atp1a1a.2 (Sodium/potassium-transporting ATPase subunit alpha), Danio rerio

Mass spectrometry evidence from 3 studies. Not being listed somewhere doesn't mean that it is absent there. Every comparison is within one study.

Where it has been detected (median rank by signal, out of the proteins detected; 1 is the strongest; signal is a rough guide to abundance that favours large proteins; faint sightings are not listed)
atrium — no. 50 of 5300 (1 study)
ventricle — no. 65 of 5000 (1 study)
larval trunk — no. 2200 of 5700 (1 study)
larva — no. 2500 of 6000 (1 study)